YLPM1 Uncharacterized protein, Gallus gallus

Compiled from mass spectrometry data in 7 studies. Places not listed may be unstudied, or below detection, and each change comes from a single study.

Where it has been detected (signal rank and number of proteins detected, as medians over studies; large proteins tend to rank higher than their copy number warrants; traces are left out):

bursa of Fabricius (Gallus gallus with Reticuloendotheliosis virus)  rank 1100 of 5600 (1 study)
liver  rank 2100 of 5300 (1 study)
midbrain  rank 2200 of 5800 (1 study)
brain  rank 2400 of 6300 (1 study)
chondrogenic micromass culture  rank 2900 of 5900 (1 study)

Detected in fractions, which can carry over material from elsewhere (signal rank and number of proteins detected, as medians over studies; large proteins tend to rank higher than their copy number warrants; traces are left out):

DT40 cells, chromatin  rank 1400 of 5700 (1 study)

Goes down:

day 15 vs day 1 of chondrogenic culture — chondrogenic micromass cultures from chicken embryonic limb bud chondroprogenitor cells — quantified only in Day 1 (n=3)

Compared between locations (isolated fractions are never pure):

migrasomes (trypsin) vs cell body — Gallus gallus embryo cells — 1.9× lower (n=2)